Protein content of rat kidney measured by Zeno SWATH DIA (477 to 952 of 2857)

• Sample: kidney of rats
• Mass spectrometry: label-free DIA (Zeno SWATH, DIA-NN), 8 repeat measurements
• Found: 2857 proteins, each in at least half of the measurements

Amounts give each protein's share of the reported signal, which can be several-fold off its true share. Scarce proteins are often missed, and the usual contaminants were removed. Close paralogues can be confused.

Cbs (Cystathionine beta-synthase): 0.049%; Galm (Galactose mutarotase): 0.049%; Akr1b1 (Aldo-keto reductase family 1 member B1): 0.049%; Mccc2 (Methylcrotonoyl-CoA carboxylase beta chain, mitochondrial): 0.049%; Lrrc7 (Leucine-rich repeat-containing protein 7): 0.049%; Aspdh (Aspartate dehydrogenase domain-containing protein): 0.048%; Sult1c2 (Sulfotransferase 1C2): 0.048%; Ehd1 (EH domain-containing protein 1): 0.048%; Lgmn (Legumain): 0.048%; Itgb1 (Integrin beta-1): 0.048%; Rpl27 (Large ribosomal subunit protein eL27): 0.048%; Rpl19 (Large ribosomal subunit protein eL19): 0.048%; Apoa1 (Apolipoprotein A-I): 0.048%; Gstz1 (Maleylacetoacetate isomerase): 0.048%; Lamp1 (Lysosome-associated membrane glycoprotein 1): 0.048%; Ugt1a6 (UDP-glucuronosyltransferase 1A6): 0.048%; Cyp2c23 (Cytochrome P450 2C23): 0.048%; Ech1 (Delta(3,5)-Delta(2,4)-dienoyl-CoA isomerase, mitochondrial): 0.048%; Ehhadh (Peroxisomal bifunctional enzyme): 0.048%; Ptbp1 (Polypyrimidine tract-binding protein 1): 0.047%; Mep1a (Meprin A subunit alpha): 0.047%; Crip1 (Cysteine-rich protein 1): 0.047%.
Ap2m1 (AP-2 complex subunit mu): 0.047%; Dhtkd1 (2-oxoadipate dehydrogenase complex component E1): 0.047%; Rps27 (Small ribosomal subunit protein eS27): 0.047%; Gsn (Gelsolin): 0.047%; Cct4 (T-complex protein 1 subunit delta): 0.047%; Mep1b (Meprin A subunit beta): 0.047%; Cnn3 (Calponin-3): 0.047%; Vcl (Vinculin): 0.047%; Vdac3 (Non-selective voltage-gated ion channel VDAC3): 0.046%; Ddx39b (Spliceosome RNA helicase Ddx39b): 0.046%; Acmsd (2-amino-3-carboxymuconate-6-semialdehyde decarboxylase): 0.046%; Acp1 (Low molecular weight phosphotyrosine protein phosphatase): 0.046%; Tagln (Transgelin): 0.046%; Xylb (Xylulose kinase): 0.046%; Cttn (Src substrate cortactin): 0.046%; Aass (Alpha-aminoadipic semialdehyde synthase, mitochondrial): 0.046%; Mvp (Major vault protein): 0.046%; Spg7 (Mitochondrial inner membrane m-AAA protease component paraplegin): 0.046%; Rala (Ras-related protein Ral-A): 0.046%; Rps11 (Small ribosomal subunit protein uS17): 0.045%; Oplah (5-oxoprolinase): 0.045%; Decr2 (Peroxisomal 2,4-dienoyl-CoA reductase [(3E)-enoyl-CoA-producing]): 0.045%.
Etfdh (Electron transfer flavoprotein-ubiquinone oxidoreductase, mitochondrial): 0.045%; Rps7 (Small ribosomal subunit protein eS7): 0.045%; Rlc-a (Myosin regulatory light chain RLC-A): 0.045%; Rpl36 (Large ribosomal subunit protein eL36): 0.045%; Ahsg (Alpha-2-HS-glycoprotein): 0.045%; Mug1 (Murinoglobulin-1): 0.045%; Hnrnpf (Heterogeneous nuclear ribonucleoprotein F): 0.044%; Mccc1 (Methylcrotonoyl-CoA carboxylase subunit alpha, mitochondrial): 0.044%; Blvra (Biliverdin reductase A): 0.044%; Rpl3 (Large ribosomal subunit protein uL3): 0.044%; Hk1 (Hexokinase-1): 0.044%; Fetub (Fetuin-B): 0.044%; Ywhaq (14-3-3 protein theta): 0.044%; Psma1 (Proteasome subunit alpha type-1): 0.044%; Serpinh1 (Serpin H1): 0.044%; Hnrnpd (Heterogeneous nuclear ribonucleoprotein D0): 0.044%; Csad (Cysteine sulfinic acid decarboxylase): 0.044%; Snx3 (Sorting nexin-3): 0.044%; Rdh16 (Retinol dehydrogenase 16): 0.044%; Myh10 (Myosin-10): 0.044%; Hpx (Hemopexin): 0.043%; Asl (Argininosuccinate lyase): 0.043%.
Psma7 (Proteasome subunit alpha type-7): 0.043%; Ddc (Aromatic-L-amino-acid decarboxylase): 0.043%; Hspa4 (Heat shock 70 kDa protein 4): 0.042%; Rbp4 (Retinol-binding protein 4): 0.042%; Atp1a4 (Sodium/potassium-transporting ATPase subunit alpha-4): 0.042%; Vapa (Vesicle-associated membrane protein-associated protein A): 0.041%; Bdh2 (Dehydrogenase/reductase SDR family member 6): 0.041%; Stip1 (Stress-induced-phosphoprotein 1): 0.041%; Ap2a2 (AP-2 complex subunit alpha-2): 0.041%; Naxe (NAD(P)H-hydrate epimerase): 0.041%; Ift80 (Intraflagellar transport protein 80 homolog): 0.041%; Lonp1 (Lon protease homolog, mitochondrial): 0.041%; Khk (Ketohexokinase): 0.041%; Cct5 (T-complex protein 1 subunit epsilon): 0.041%; Ndufa9 (NADH dehydrogenase [ubiquinone] 1 alpha subcomplex subunit 9, mitochondrial): 0.041%; Rpl15 (Large ribosomal subunit protein eL15): 0.041%; Pccb (Propionyl-CoA carboxylase beta chain, mitochondrial): 0.041%; Acsl1 (Long-chain-fatty-acid--CoA ligase 1): 0.04%; Krt8 (Keratin, type II cytoskeletal 8): 0.04%; Gnb1 (Guanine nucleotide-binding protein G(I)/G(S)/G(T) subunit beta-1): 0.04%; Nefm (Neurofilament medium polypeptide): 0.04%, detected in 6 of 8; Hexa (Beta-hexosaminidase subunit alpha): 0.04%.
Krt18 (Keratin, type I cytoskeletal 18): 0.04%; Hexb (Beta-hexosaminidase subunit beta): 0.04%; Mtarc2 (Mitochondrial amidoxime reducing component 2): 0.039%; Psmd10 (26S proteasome non-ATPase regulatory subunit 10): 0.039%; Slc6a19 (Sodium-dependent neutral amino acid transporter B(0)AT1): 0.039%; Dpysl2 (Dihydropyrimidinase-related protein 2): 0.039%; Pabpc1 (Polyadenylate-binding protein 1): 0.039%; Acot1 (Acyl-coenzyme A thioesterase 1): 0.039%; Txnrd1 (Thioredoxin reductase 1, cytoplasmic): 0.039%; Rps14 (Small ribosomal subunit protein uS11): 0.039%; Capzb (F-actin-capping protein subunit beta): 0.039%; Grpel1 (GrpE protein homolog 1, mitochondrial): 0.039%; Fn1 (Fibronectin): 0.039%; Pls3 (Plastin-3): 0.038%; Akr1d1 (Aldo-keto reductase family 1 member D1): 0.038%; Hnrnpm (Heterogeneous nuclear ribonucleoprotein M): 0.038%; Actr3 (Actin-related protein 3): 0.038%; Ugt1a1 (UDP-glucuronosyltransferase 1A1): 0.038%; Hnrnpa1 (Heterogeneous nuclear ribonucleoprotein A1): 0.038%; Ctsh (Pro-cathepsin H): 0.038%; Auh (Methylglutaconyl-CoA hydratase, mitochondrial): 0.038%; Tpmt (Thiopurine S-methyltransferase): 0.038%.
Pdcd6ip (Programmed cell death 6-interacting protein): 0.038%; Cdk5rap3 (CDK5 regulatory subunit-associated protein 3): 0.037%; Nid1 (Nidogen-1): 0.037%; Septin7 (Septin-7): 0.037%; Hsdl2 (Hydroxysteroid dehydrogenase-like protein 2): 0.037%; Anxa4 (Annexin A4): 0.037%; Rtcb (RNA-splicing ligase RtcB homolog): 0.037%; Akap2 (A-kinase anchor protein 2): 0.037%; Gls (Glutaminase kidney isoform, mitochondrial): 0.037%; Ube2v2 (Ubiquitin-conjugating enzyme E2 variant 2): 0.037%; Ephx2 (Bifunctional epoxide hydrolase 2): 0.037%; Bdh1 (D-beta-hydroxybutyrate dehydrogenase, mitochondrial): 0.036%; Acox1 (Peroxisomal acyl-coenzyme A oxidase 1): 0.036%; Abat (4-aminobutyrate aminotransferase, mitochondrial): 0.036%; Sfxn1 (Sideroflexin-1): 0.036%; Podxl (Podocalyxin): 0.036%; Ube2d3 (Ubiquitin-conjugating enzyme E2 D3): 0.036%; Lrrc59 (Leucine-rich repeat-containing protein 59): 0.035%; Srsf5 (Serine/arginine-rich splicing factor 5): 0.035%; Dmgdh (Dimethylglycine dehydrogenase, mitochondrial): 0.035%; Csrp1 (Cysteine and glycine-rich protein 1): 0.035%; Pgm1 (Phosphoglucomutase-1): 0.035%.
Letm1 (Mitochondrial proton/calcium exchanger protein): 0.035%; Slc19a1 (Reduced folate transporter): 0.035%; B2m (Beta-2-microglobulin): 0.035%; Fmo1 (Flavin-containing monooxygenase 1): 0.035%; Sptbn2 (Spectrin beta chain, non-erythrocytic 2): 0.035%; S100a11 (Protein S100-A11): 0.035%; Tcp1 (T-complex protein 1 subunit alpha): 0.034%; Add1 (Alpha-adducin): 0.034%; Hmgb2 (High mobility group protein B2): 0.034%; Ybx1 (Y-box-binding protein 1): 0.034%; Xpnpep1 (Xaa-Pro aminopeptidase 1): 0.033%; Oscp1 (Protein OSCP1): 0.033%; Lrpprc (Leucine-rich PPR motif-containing protein, mitochondrial): 0.033%; Atp2a2 (Sarcoplasmic/endoplasmic reticulum calcium ATPase 2): 0.033%; Hnrnpl (Heterogeneous nuclear ribonucleoprotein L): 0.033%; Alad (Delta-aminolevulinic acid dehydratase): 0.033%; Ak1 (Adenylate kinase isoenzyme 1): 0.033%; Rab8a (Ras-related protein Rab-8A): 0.033%; Tbca (Tubulin-specific chaperone A): 0.033%; Lman1 (Protein ERGIC-53): 0.033%; Hprt1 (Hypoxanthine-guanine phosphoribosyltransferase): 0.033%; Rpl32 (Large ribosomal subunit protein eL32): 0.032%.
Adhfe1 (Hydroxyacid-oxoacid transhydrogenase, mitochondrial): 0.032%; Ap1b1 (AP-1 complex subunit beta-1): 0.032%; Mtpn (Myotrophin): 0.032%; Fga (Fibrinogen alpha chain): 0.032%; Hnrnpdl (Heterogeneous nuclear ribonucleoprotein D-like): 0.032%; Cep55 (Centrosomal protein of 55 kDa): 0.032%; Myo1c (Unconventional myosin-Ic): 0.031%; Ddt (D-dopachrome decarboxylase): 0.031%; Adh5 (Alcohol dehydrogenase class-3): 0.031%; Rpn1 (Dolichyl-diphosphooligosaccharide--protein glycosyltransferase subunit 1): 0.031%; Hnrnph1 (Heterogeneous nuclear ribonucleoprotein H): 0.031%; Septin11 (Septin-11): 0.031%; Hspa1a/Hspa1b (Heat shock 70 kDa protein 1A): 0.031%; Ddost (Dolichyl-diphosphooligosaccharide--protein glycosyltransferase 48 kDa subunit): 0.031%; Khdrbs1 (KH domain-containing, RNA-binding, signal transduction-associated protein 1): 0.031%; Slc3a2 (Amino acid transporter heavy chain SLC3A2): 0.031%; Atic (Bifunctional purine biosynthesis protein ATIC): 0.031%; Qprt (Nicotinate-nucleotide pyrophosphorylase [carboxylating]): 0.031%; Coro1b (Coronin-1B): 0.031%; Pgls (6-phosphogluconolactonase): 0.03%; Ywhag (14-3-3 protein gamma): 0.03%; Glod4 (Glyoxalase domain-containing protein 4): 0.03%.
Bckdhb (2-oxoisovalerate dehydrogenase subunit beta, mitochondrial): 0.03%; Akr1c15 (Aldo-keto reductase family 1 member C15): 0.03%; Itpa (Inosine triphosphate pyrophosphatase): 0.03%; Dctn2 (Dynactin subunit 2): 0.03%; Ndufb1 (NADH dehydrogenase [ubiquinone] 1 beta subcomplex subunit 1): 0.03%; Psmb1 (Proteasome subunit beta type-1): 0.03%; S100a6 (Protein S100-A6): 0.03%; Fgg (Fibrinogen gamma chain): 0.029%; Fkbp1a (Peptidyl-prolyl cis-trans isomerase FKBP1A): 0.029%; Cyb5r3 (NADH-cytochrome b5 reductase 3): 0.029%; Fabp5 (Fatty acid-binding protein 5): 0.029%; Naprt (Nicotinate phosphoribosyltransferase): 0.029%; Kmo (Kynurenine 3-monooxygenase): 0.029%; Gk (Glycerol kinase): 0.029%; Psma2 (Proteasome subunit alpha type-2): 0.029%; Ptbp2 (Polypyrimidine tract-binding protein 2): 0.029%; Timm9 (Mitochondrial import inner membrane translocase subunit Tim9): 0.029%; Skp1 (S-phase kinase-associated protein 1): 0.029%; Gc (Vitamin D-binding protein): 0.029%; Cp (Ceruloplasmin): 0.029%; Syncrip (Heterogeneous nuclear ribonucleoprotein Q): 0.029%; Atp6v1c1 (V-type proton ATPase subunit C 1): 0.029%.
Sdhd (Succinate dehydrogenase [ubiquinone] cytochrome b small subunit, mitochondrial): 0.029%; Samm50 (Sorting and assembly machinery component 50 homolog): 0.029%; Ugdh (UDP-glucose 6-dehydrogenase): 0.029%; Slc34a1 (Sodium-dependent phosphate transport protein 2A): 0.029%; Rnh1 (Ribonuclease inhibitor): 0.028%; Pgpep1 (Pyroglutamyl-peptidase 1): 0.028%; Cd47 (Leukocyte surface antigen CD47): 0.028%; Psma4 (Proteasome subunit alpha type-4): 0.028%; Cd59 (CD59 glycoprotein): 0.028%; Fgb (Fibrinogen beta chain): 0.028%; Sar1b (Small COPII coat GTPase SAR1B): 0.028%; Ndufa5 (NADH dehydrogenase [ubiquinone] 1 alpha subcomplex subunit 5): 0.028%; Glrx3 (Glutaredoxin-3): 0.028%; Ssr1 (Translocon-associated protein subunit alpha): 0.028%; Hp (Haptoglobin): 0.028%; Xdh (Xanthine dehydrogenase/oxidase): 0.027%; Gstt1 (Glutathione S-transferase theta-1): 0.027%; Ap2b1 (AP-2 complex subunit beta): 0.027%; Calu (Calumenin): 0.027%; Eef1g (Elongation factor 1-gamma): 0.027%; Umod (Uromodulin): 0.027%; Psme2 (Proteasome activator complex subunit 2): 0.027%.
Bcat2 (Branched-chain-amino-acid aminotransferase, mitochondrial): 0.027%; Twf1 (Twinfilin-1): 0.027%; Hsd11b1 (11-beta-hydroxysteroid dehydrogenase 1): 0.027%; Nucb1 (Nucleobindin-1): 0.027%; Pdia6 (Protein disulfide-isomerase A6): 0.027%; Krt19 (Keratin, type I cytoskeletal 19): 0.027%; Cryab (Alpha-crystallin B chain): 0.027%; Gsta2 (Glutathione S-transferase alpha-2): 0.027%; Banf1 (Barrier-to-autointegration factor): 0.027%; Crip2 (Cysteine-rich protein 2): 0.026%; Ilk (Scaffold protein ILK): 0.026%; Vps26a (Vacuolar protein sorting-associated protein 26A): 0.026%; Psmc3 (26S proteasome regulatory subunit 6A): 0.026%; Txnrd2 (Thioredoxin reductase 2, mitochondrial): 0.026%; Arl8b (ADP-ribosylation factor-like protein 8B): 0.026%; Vamp8 (Vesicle-associated membrane protein 8): 0.026%; Nedd8 (Ubiquitin-like protein NEDD8): 0.026%; Mgll (Monoglyceride lipase): 0.026%; Upb1 (Beta-ureidopropionase): 0.026%; Phyh (Phytanoyl-CoA dioxygenase, peroxisomal): 0.026%; Abcd3 (ATP-binding cassette sub-family D member 3): 0.025%; Txn2 (Thioredoxin, mitochondrial): 0.025%.
Arpc5 (Actin-related protein 2/3 complex subunit 5): 0.025%; Nras (GTPase NRas): 0.025%; Miox (Inositol oxygenase): 0.025%; Pa2g4 (Proliferation-associated protein 2G4): 0.025%; Ephx1 (Epoxide hydrolase 1): 0.025%; Dnaja1 (DnaJ homolog subfamily A member 1): 0.025%; Acsf2 (Medium-chain acyl-CoA ligase ACSF2, mitochondrial): 0.025%; Lamb2 (Laminin subunit beta-2): 0.025%; Hyou1 (Hypoxia up-regulated protein 1): 0.025%; Bhmt2 (S-methylmethionine--homocysteine S-methyltransferase BHMT2): 0.025%; Nutf2 (Nuclear transport factor 2): 0.025%; Pnpo (Pyridoxine-5'-phosphate oxidase): 0.025%; Psma3 (Proteasome subunit alpha type-3): 0.025%; Ehd3 (EH domain-containing protein 3): 0.025%; Scly (Selenocysteine lyase): 0.025%; Psma6 (Proteasome subunit alpha type-6): 0.025%; Rpn2 (Dolichyl-diphosphooligosaccharide--protein glycosyltransferase subunit 2): 0.025%; Septin2 (Septin-2): 0.025%; Mgst1 (Microsomal glutathione S-transferase 1): 0.025%; Tmt1b (Thiol S-methyltransferase TMT1B): 0.025%; Lmnb1 (Lamin-B1): 0.025%; Clybl (Citramalyl-CoA lyase, mitochondrial): 0.025%.
Fasn (Fatty acid synthase): 0.025%; Agmat (Guanidino acid hydrolase, mitochondrial): 0.024%; Ap2s1 (AP-2 complex subunit sigma): 0.024%; Erlin2 (Erlin-2): 0.024%; Ccdc50 (Coiled-coil domain-containing protein 50): 0.024%; Acot8 (Acyl-coenzyme A thioesterase 8): 0.024%; Cand1 (Cullin-associated NEDD8-dissociated protein 1): 0.024%; Acsm3 (Acyl-coenzyme A synthetase ACSM3, mitochondrial): 0.024%; Rap1a (Ras-related protein Rap-1A): 0.024%; Pacsin2 (Protein kinase C and casein kinase substrate in neurons 2 protein): 0.024%; Rps23 (Small ribosomal subunit protein uS12): 0.024%; Galk2 (N-acetylgalactosamine kinase): 0.024%; Akr1c18 (Aldo-keto reductase family 1 member C18): 0.024%; Apoa2 (Apolipoprotein A-II): 0.024%; Fuca1 (Tissue alpha-L-fucosidase): 0.024%; Psmc1 (26S proteasome regulatory subunit 4): 0.024%; Tmed10 (Transmembrane emp24 domain-containing protein 10): 0.024%; Tpp1 (Tripeptidyl-peptidase 1): 0.023%; Vapb (Vesicle-associated membrane protein-associated protein B): 0.023%; Cst3 (Cystatin-C): 0.023%; Hp1bp3 (Heterochromatin protein 1-binding protein 3): 0.023%; Snd1 (Staphylococcal nuclease domain-containing protein 1): 0.023%.
Ddx1 (ATP-dependent RNA helicase DDX1): 0.023%; Ambp (Protein AMBP): 0.023%; Rbmx (RNA-binding motif protein, X chromosome): 0.023%; Rps17 (Small ribosomal subunit protein eS17): 0.023%; Sars1 (Serine--tRNA ligase, cytoplasmic): 0.023%; Ptgr2 (Prostaglandin reductase 2): 0.023%; Prorp (Mitochondrial ribonuclease P catalytic subunit): 0.023%; Psmb7 (Proteasome subunit beta type-7): 0.023%; Ca1 (Carbonic anhydrase 1): 0.023%; Gars1 (Glycine--tRNA ligase): 0.023%; Slc25a1 (Tricarboxylate transport protein, mitochondrial): 0.023%; Impa1 (Inositol monophosphatase 1): 0.023%; Prkar2a (cAMP-dependent protein kinase type II-alpha regulatory subunit): 0.023%; Serbp1 (SERPINE1 mRNA-binding protein 1): 0.023%; Fabp4 (Fatty acid-binding protein, adipocyte): 0.023%; Por (NADPH--cytochrome P450 reductase): 0.022%; Ag2 (Uncharacterized protein C11orf96 homolog): 0.022%, detected in 6 of 8; Paics (Bifunctional phosphoribosylaminoimidazole carboxylase/phosphoribosylaminoimidazole succinocarboxamide synthetase): 0.022%; Hsph1 (Heat shock protein 105 kDa): 0.022%; Plec (Plectin): 0.022%; Psma5 (Proteasome subunit alpha type-5): 0.022%; Txnl1 (Thioredoxin-like protein 1): 0.022%.
Mlec (Malectin): 0.022%; Sorbs2 (Sorbin and SH3 domain-containing protein 2): 0.022%; Ahcyl1 (S-adenosylhomocysteine hydrolase-like protein 1): 0.022%; Slc27a2 (Long-chain fatty acid transport protein 2): 0.022%; Apoh (Beta-2-glycoprotein 1): 0.022%; Arf2 (ADP-ribosylation factor 2): 0.022%; Rad23b (UV excision repair protein RAD23 homolog B): 0.022%; Palm (Paralemmin-1): 0.022%; Hapln2 (Hyaluronan and proteoglycan link protein 2): 0.022%; Rpl37a (Large ribosomal subunit protein eL43): 0.022%; Dnm1l (Dynamin-1-like protein): 0.022%; Arpc1a (Actin-related protein 2/3 complex subunit 1A): 0.022%; Lin7c (Protein lin-7 homolog C): 0.022%; Ca5b (Carbonic anhydrase 5B, mitochondrial): 0.021%; Dynll1 (Dynein light chain 1, cytoplasmic): 0.021%; Slc22a8 (Organic anion transporter 3): 0.021%; Carhsp1 (Calcium-regulated heat stable protein 1): 0.021%; Tmed9 (Transmembrane emp24 domain-containing protein 9): 0.021%; Aars1 (Alanine--tRNA ligase, cytoplasmic): 0.021%; Psmc5 (26S proteasome regulatory subunit 8): 0.021%; Usp2 (Ubiquitin carboxyl-terminal hydrolase 2): 0.021%, detected in 7 of 8; Actg2 (Actin, gamma-enteric smooth muscle): 0.021%.
Dnm2 (Dynamin-2): 0.021%; Nfs1 (Cysteine desulfurase): 0.021%; Rpl30 (Large ribosomal subunit protein eL30): 0.021%; Timm8a (Mitochondrial import inner membrane translocase subunit Tim8 A): 0.021%; Rps10 (Small ribosomal subunit protein eS10): 0.021%; Set (Protein SET): 0.021%; Hdgf (Hepatoma-derived growth factor): 0.021%; Lum (Lumican): 0.021%; Cubn (Cubilin): 0.021%; Kif5a (Kinesin heavy chain isoform 5A): 0.021%; Sec31a (Protein transport protein Sec31A): 0.021%; Anxa3 (Annexin A3): 0.021%; Cald1 (Non-muscle caldesmon): 0.021%; Psmc2 (26S proteasome regulatory subunit 7): 0.02%; Rps24 (Small ribosomal subunit protein eS24): 0.02%; Otub1 (Ubiquitin thioesterase OTUB1): 0.02%; Rras (Ras-related protein R-Ras): 0.02%; Pafah1b1 (Platelet-activating factor acetylhydrolase IB subunit alpha): 0.02%; Prps1 (Ribose-phosphate pyrophosphokinase 1): 0.02%; Stmn1 (Stathmin): 0.02%; Actr1a (Alpha-centractin): 0.02%; B0BNC9 (Quinone oxidoreductase-like protein 2): 0.02%.
Keg1 (Glycine N-acyltransferase-like protein Keg1): 0.02%; Sardh (Sarcosine dehydrogenase, mitochondrial): 0.02%; Pdia4 (Protein disulfide-isomerase A4): 0.02%; Arf4 (ADP-ribosylation factor 4): 0.02%; Sub1 (Activated RNA polymerase II transcriptional coactivator p15): 0.02%; D2hgdh (D-2-hydroxyglutarate dehydrogenase, mitochondrial): 0.02%; Nt5e (5'-nucleotidase): 0.02%; Gpx4 (Phospholipid hydroperoxide glutathione peroxidase): 0.02%; Add3 (Gamma-adducin): 0.02%; Gnas (Guanine nucleotide-binding protein G(s) subunit alpha isoforms short): 0.02%; Dpp3 (Dipeptidyl peptidase 3): 0.02%; Opa1 (Dynamin-like GTPase OPA1, mitochondrial): 0.02%; Tomm40 (Mitochondrial import receptor subunit TOM40 homolog): 0.02%; Eloc (Elongin-C): 0.02%; Col1a2 (Collagen alpha-2(I) chain): 0.02%; Synj2bp (Synaptojanin-2-binding protein): 0.02%; Dhfr (Dihydrofolate reductase): 0.02%; Sgta (Small glutamine-rich tetratricopeptide repeat-containing protein alpha): 0.019%; Anp32b (Acidic leucine-rich nuclear phosphoprotein 32 family member B): 0.019%; Cdc37 (Hsp90 co-chaperone Cdc37): 0.019%; Kif5b (Kinesin-1 heavy chain): 0.019%; Akr1b7 (Aldo-keto reductase family 1 member B7): 0.019%.
Copb2 (Coatomer subunit beta'): 0.019%; Adi1 (Acireductone dioxygenase): 0.019%; Alpl (Alkaline phosphatase, tissue-nonspecific isozyme): 0.019%; Sccpdh (Saccharopine dehydrogenase-like oxidoreductase): 0.019%; Lamp2 (Lysosome-associated membrane glycoprotein 2): 0.019%; H1-1 (Histone H1.1): 0.019%; Pdk2 ([Pyruvate dehydrogenase (acetyl-transferring)] kinase isozyme 2, mitochondrial): 0.019%; Timm44 (Mitochondrial import inner membrane translocase subunit TIM44): 0.019%; Ube2i (SUMO-conjugating enzyme UBC9): 0.019%; Mtdh (Protein LYRIC): 0.019%; Blmh (Bleomycin hydrolase): 0.019%; Rpl36a (Large ribosomal subunit protein eL42): 0.019%; Ppp2r1b (Serine/threonine-protein phosphatase 2A 65 kDa regulatory subunit A beta isoform): 0.019%; Eif4e (Eukaryotic translation initiation factor 4E): 0.019%; Ccdc51 (Mitochondrial potassium channel): 0.019%; Cd2ap (CD2-associated protein): 0.019%; Bsnd (Barttin): 0.018%; Rbbp7 (Histone-binding protein RBBP7): 0.018%; Bgn (Biglycan): 0.018%; Dars1 (Aspartate--tRNA ligase, cytoplasmic): 0.018%; Rab34 (Ras-related protein Rab-34): 0.018%; Nampt (Nicotinamide phosphoribosyltransferase): 0.018%.
Hnmt (Histamine N-methyltransferase): 0.018%; Reep5 (Receptor expression-enhancing protein 5): 0.018%; Psmb4 (Proteasome subunit beta type-4): 0.018%; Ppp2ca (Serine/threonine-protein phosphatase 2A catalytic subunit alpha isoform): 0.018%; Dync1i2 (Cytoplasmic dynein 1 intermediate chain 2): 0.018%; Cltb (Clathrin light chain B): 0.018%; Ndufv3 (NADH dehydrogenase [ubiquinone] flavoprotein 3, mitochondrial): 0.018%; Bpnt1 (3'(2'),5'-bisphosphate nucleotidase 1): 0.018%; Mapk14 (Mitogen-activated protein kinase 14): 0.018%; Arcn1 (Coatomer subunit delta): 0.018%; Lrrc8a (Volume-regulated anion channel subunit LRRC8A): 0.018%; Khsrp (Far upstream element-binding protein 2): 0.018%; Eif6 (Eukaryotic translation initiation factor 6): 0.018%; Fbl (rRNA 2'-O-methyltransferase fibrillarin): 0.018%; Ppid (Peptidyl-prolyl cis-trans isomerase D): 0.018%; Rab10 (Ras-related protein Rab-10): 0.018%; Gstk1 (Glutathione S-transferase kappa 1): 0.018%; Psmc4 (26S proteasome regulatory subunit 6B): 0.018%; Bcam (Basal cell adhesion molecule): 0.018%; Igh-1a (Ig gamma-2B chain C region): 0.018%; Psmd11 (26S proteasome non-ATPase regulatory subunit 11): 0.017%; Snx1 (Sorting nexin-1): 0.017%.
Arf6 (ADP-ribosylation factor 6): 0.017%; Aga (N(4)-(Beta-N-acetylglucosaminyl)-L-asparaginase): 0.017%; Hdlbp (Vigilin): 0.017%; Rmdn1 (Regulator of microtubule dynamics protein 1): 0.017%; Sult1b1 (Sulfotransferase 1B1): 0.017%; Tomm70 (Mitochondrial import receptor subunit TOM70): 0.017%; Kpnb1 (Importin subunit beta-1): 0.017%; Npm1 (Nucleophosmin): 0.017%; Map4 (Microtubule-associated protein 4): 0.017%; Ola1 (Obg-like ATPase 1): 0.017%; Nherf2 (Na(+)/H(+) exchange regulatory cofactor NHE-RF2): 0.017%; Ttc36 (Tetratricopeptide repeat protein 36): 0.017%; Rps5 (Small ribosomal subunit protein uS7): 0.017%; Cygb (Cytoglobin): 0.017%; Cpt1a (Carnitine O-palmitoyltransferase 1, liver isoform): 0.017%; Picalm (Phosphatidylinositol-binding clathrin assembly protein): 0.017%; Kyat3 (Kynurenine--oxoglutarate transaminase 3): 0.017%; Psmd13 (26S proteasome non-ATPase regulatory subunit 13): 0.017%; Hsd17b8 ((3R)-3-hydroxyacyl-CoA dehydrogenase): 0.017%; Pura (Transcriptional activator protein Pur-alpha): 0.017%; Gstm1 (Glutathione S-transferase Mu 1): 0.017%; Ppp1ca (Serine/threonine-protein phosphatase PP1-alpha catalytic subunit): 0.017%.
Ppp1cb (Serine/threonine-protein phosphatase PP1-beta catalytic subunit): 0.017%; Sumo2 (Small ubiquitin-related modifier 2): 0.017%; Psmb6 (Proteasome subunit beta type-6): 0.017%; Uso1 (General vesicular transport factor p115): 0.017%; Copb1 (Coatomer subunit beta): 0.016%; Cdv3 (Protein CDV3 homolog): 0.016%; Pmpca (Mitochondrial-processing peptidase subunit alpha): 0.016%; Spr (Sepiapterin reductase): 0.016%; Snx5 (Sorting nexin-5): 0.016%; Eif2s3 (Eukaryotic translation initiation factor 2 subunit 3, X-linked): 0.016%; Echdc3 (Enoyl-CoA hydratase domain-containing protein 3, mitochondrial): 0.016%; Snap23 (Synaptosomal-associated protein 23): 0.016%; Rab35 (Ras-related protein Rab-35): 0.016%; Slc15a2 (Solute carrier family 15 member 2): 0.016%; Capns1 (Calpain small subunit 1): 0.016%; Lima1 (LIM domain and actin-binding protein 1): 0.016%; Elavl1 (ELAV-like protein 1): 0.016%; Rab14 (Ras-related protein Rab-14): 0.016%; Pitpna (Phosphatidylinositol transfer protein alpha isoform): 0.016%; Ywhah (14-3-3 protein eta): 0.016%; Bhmt (Betaine--homocysteine S-methyltransferase 1): 0.016%; Eif4a3 (Eukaryotic initiation factor 4A-III): 0.016%.
Caprin1 (Caprin-1): 0.016%; Vps4a (Vacuolar protein sorting-associated protein 4A): 0.016%; Gda (Guanine deaminase): 0.016%; Myh11 (Myosin-11): 0.016%; Optn (Optineurin): 0.016%; Pklr (Pyruvate kinase PKLR): 0.016%; Glyctk (Glycerate kinase): 0.016%; Slc25a20 (Mitochondrial carnitine/acylcarnitine carrier protein): 0.016%; Rab18 (Ras-related protein Rab-18): 0.016%; Prpf19 (Pre-mRNA-processing factor 19): 0.016%; Elob (Elongin-B): 0.016%; Rab2a (Ras-related protein Rab-2A): 0.016%; Fam162a (Protein FAM162A): 0.016%; Arsb (Arylsulfatase B): 0.016%.